LOC_Os11g24450 – 2-oxoglutarate/malate translocator (Clone OMT103), mitochondrial membrane-proso millet in Oryza sativa

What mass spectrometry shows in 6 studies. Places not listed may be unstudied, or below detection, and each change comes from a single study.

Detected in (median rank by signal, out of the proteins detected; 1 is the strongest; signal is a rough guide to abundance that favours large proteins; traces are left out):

  leaf (Oryza sativa with Magnaporthe oryzae) | no. 290 of 2300 (1 study)
  leaf | no. 1200 of 6800 (4 studies, 180 to 5000)
  anther | no. 660 of 1700 (1 study)
  shoot (Oryza sativa with Rhizoctonia solani) | no. 2600 of 4300 (1 study)
  shoot | no. 2600 of 4300 (1 study)
  seed | no. 4100 of 6000 (1 study)